## let-363 Target of rapamycin homolog, Caenorhabditis elegans [Q95Q95]

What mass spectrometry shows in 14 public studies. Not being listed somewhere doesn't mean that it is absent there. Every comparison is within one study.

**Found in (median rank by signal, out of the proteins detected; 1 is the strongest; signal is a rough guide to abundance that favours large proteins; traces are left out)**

young adult — #1500 of 5200 (2 studies, 1100 to 1900)
embryo — #1100 of 1900 (1 study)
larva — #2000 of 3300 (1 study)
whole body — #2600 of 5100 (2 studies, 2200 to 3000)
dauer larva — #2100 of 3100 (1 study)
whole animal — #2700 of 5000 (3 studies, 2200 to 3500)
L4 larva — #3300 of 6000 (1 study)
whole organism — #3300 of 4900 (2 studies, 3000 to 3600)

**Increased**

added Sip1 vs no added chaperone [insoluble fraction of lysate from non-synchronized hsp-17 deletion Caenorhabditis elegans heated at 37 °C]: 1.6× (n=4)

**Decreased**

added Hsp17 vs no added chaperone [soluble fraction of lysate from non-synchronized hsp-17 deletion Caenorhabditis elegans heated at 37 °C]: 2.1× (n=4)
added Sip1 vs no added chaperone [soluble fraction of lysate from non-synchronized hsp-17 deletion Caenorhabditis elegans heated at 37 °C]: 2.9× (n=4)
day 5 vs day 1 of adulthood, wild type [whole adult C. elegans worms]: 7.4× (n=4)

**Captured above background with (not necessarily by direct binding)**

Sip1 pull-down vs pre-immune serum control, at 20 °C [antiserum co-immunoprecipitations from lysate of mixed-stage Caenorhabditis elegans worms]: 3.5× (n=3)
Hsp16.2 pull-down vs pre-immune serum control, at 20 °C [antiserum co-immunoprecipitations from lysate of mixed-stage Caenorhabditis elegans worms]: 3.3× (n=3)